CHLRE_03g164000v5 (Uncharacterized protein), Chlamydomonas reinhardtii

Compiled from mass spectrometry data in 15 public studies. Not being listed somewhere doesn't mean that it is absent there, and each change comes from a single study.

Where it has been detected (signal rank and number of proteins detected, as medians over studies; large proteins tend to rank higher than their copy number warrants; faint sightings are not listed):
cultured cells; #470 of 2600 (12 studies, middle half 340 to 1000)

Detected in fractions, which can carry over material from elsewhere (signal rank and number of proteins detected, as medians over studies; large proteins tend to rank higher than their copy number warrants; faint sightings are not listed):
thylakoids, BN-PAGE gel region; #56 of 820 (1 study)
cultured cells, thylakoid membranes; #170 of 1300 (1 study)
cultured cells, thylakoids; #420 of 2200 (1 study)
cultured cells, membranes; #380 of 1800 (1 study)